Title: PBANKA_1240600 – Inner membrane complex protein 1g, putative, Plasmodium berghei

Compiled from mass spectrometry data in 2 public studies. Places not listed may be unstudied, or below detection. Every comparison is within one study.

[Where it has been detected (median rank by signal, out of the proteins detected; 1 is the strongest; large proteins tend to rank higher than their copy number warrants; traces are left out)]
  schizonts — no. 300 of 1800 (1 study)
  salivary gland (Anopheles gambiae with Plasmodium berghei) — no. 810 of 3000 (1 study)

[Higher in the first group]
  Plasmodium berghei infection vs uninfected [salivary glands of adult female Anopheles gambiae mosquitoes]: quantified only in P. berghei infected (n=3)

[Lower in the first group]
  gexp15 knockout vs parental wild type [saponin-treated schizonts purified from infected mice, Plasmodium berghei ANKA]: 1.9× (n=4)